**Danio rerio poglut1 (Protein O-glucosyltransferase 1)**

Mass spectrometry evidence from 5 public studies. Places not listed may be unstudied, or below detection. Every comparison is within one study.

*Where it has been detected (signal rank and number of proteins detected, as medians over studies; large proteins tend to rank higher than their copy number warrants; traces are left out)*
* sperm	#1500 of 4700 (1 study)
* gastrointestinal tract	#960 of 1700 (1 study)
* liver	#2700 of 5200 (1 study)
* ventricle	#2700 of 5000 (1 study)
* atrium	#3400 of 5300 (1 study)

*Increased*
* zebrafish PAC2 embryonic cell line cultured cells | day 28 (late stationary phase) vs day 4 (early exponential phase) | 1.9x (n=3)
* zebrafish PAC2 embryonic cell line cultured cells | day 18 (early stationary phase) vs day 7 (mid-exponential phase) | 1.7x (n=3)